Compounds identified in thyme (Thymus vulgaris) by LC-MS/MS

Thyme, a culinary herb of the mint family, was extracted and analysed by liquid chromatography–tandem mass spectrometry in a food metabolomics survey. Compounds were named by library matching of fragment spectra, so volatile essential-oil components such as thymol are poorly represented and most of the herb's chemistry is not covered.

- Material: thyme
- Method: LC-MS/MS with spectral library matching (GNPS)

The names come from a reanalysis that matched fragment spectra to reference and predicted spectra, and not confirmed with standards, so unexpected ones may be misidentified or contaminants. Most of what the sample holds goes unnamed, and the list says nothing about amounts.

- 12-Hydroxyjasmonic acid
- Adenine
- Antheraxanthin
- Dihydrokaempferol
- Kynurenic acid
- Phenylalanine
- Sakuranetin
- Tryptophan
- Tyrosine

Several hits are flavonoids (dihydrokaempferol and the methylated flavanone sakuranetin), alongside the leaf xanthophyll antheraxanthin and 12-hydroxyjasmonic acid, a breakdown product of the jasmonate stress hormone. The remaining names are common amino acids, the nucleobase adenine and the tryptophan metabolite kynurenic acid.